Title: Rattus norvegicus Arg1 Arginase-1

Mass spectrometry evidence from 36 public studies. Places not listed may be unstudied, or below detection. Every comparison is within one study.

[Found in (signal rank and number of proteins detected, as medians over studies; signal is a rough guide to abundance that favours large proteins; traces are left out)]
* primary hepatocytes  #40 of 2200 (1 study)
* liver  #66 of 3300 (13 studies, middle half 29 to 79)
* INS-1 832/13 cells  #170 of 3200 (1 study)
* liver microtissues  #110 of 880 (1 study)
* INS-1E cells  #310 of 6300 (2 studies, 190 to 420)
* INS-1 cells  #320 of 5000 (1 study)
* cerebrospinal fluid  #150 of 990 (1 study)
* submandibular gland  #460 of 4700 (1 study)
* skin  #380 of 780 (1 study)
* NR8383 macrophages  #920 of 1300 (1 study)
* NR8383 cells  #1900 of 3700 (2 studies, 670 to 3100)
* heart primordium  #3000 of 7200 (1 study)
* cardiomyocytes  #3000 of 4700 (2 studies, 2300 to 3700)
* spinal cord  #3600 of 6000 (2 studies, 2900 to 4300)
* primitive heart tube  #3900 of 7100 (1 study)
* neurointermediate lobe of pituitary  #5000 of 7400 (2 studies, 4700 to 5200)

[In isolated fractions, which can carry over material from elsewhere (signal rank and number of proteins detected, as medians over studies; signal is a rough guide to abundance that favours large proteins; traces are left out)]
* INS-1E cells, cytoplasm  #97 of 6800 (1 study)
* primary hepatocytes, culture medium  #55 of 720 (1 study)
* liver, microsomes  #340 of 5400 (1 study)

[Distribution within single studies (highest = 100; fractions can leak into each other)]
* liver 100, skeletal muscle 1, lung 1
* microvascular fragment spheroids 100, angiotumoroids 62, tumor cell spheroids 17
* fractions of INS-1E cells: cytoplasm 100, whole 40, nucleus 1, membranes 1

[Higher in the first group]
* angiotumoroids of primary rat breast tumor cells co-cultured with adipose-derived microvascular fragments in low-attachment culture vs spheroids of primary rat breast tumor cells grown in low-attachment culture | angiotumoroid (tumor cells plus microvascular fragments) vs tumor cell spheroid | 3.5-fold (n=4)
* lung tissue of rats | 24 h after oleic acid vs before treatment | 3.8-fold (n=3)
* rat alveolar macrophage NR8383 cells | iE-DAP (24 h) vs untreated | 3.8-fold (n=4)

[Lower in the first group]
* angiotumoroids of primary rat breast tumor cells co-cultured with adipose-derived microvascular fragments in low-attachment culture vs spheroids of rat adipose-derived microvascular fragments grown in low-attachment culture | angiotumoroid (tumor cells plus microvascular fragments) vs microvascular fragment spheroid | 1.6-fold (n=4)
* lungs of neonatal rats | bronchopulmonary dysplasia model with vehicle vs sham | quantified only in Sham (n=6)

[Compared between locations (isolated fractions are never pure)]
* Rattus norvegicus | brain vs liver | quantified only in liver (n=3)
* Rattus norvegicus INS-1E cells | cytoplasm vs total lysate | 1.7-fold higher (n=3)
* Rattus norvegicus INS-1E cells | membrane fraction vs total lysate | 61-fold lower (n=3)
* Rattus norvegicus INS-1E cells | nucleus vs total lysate | 33-fold lower (n=3)
* Rattus norvegicus | liver vs brain | 320-fold higher (n=8, technical repeats)
* Rattus norvegicus | testis vs liver, both fresh frozen | quantified only in liver frozen (n=4)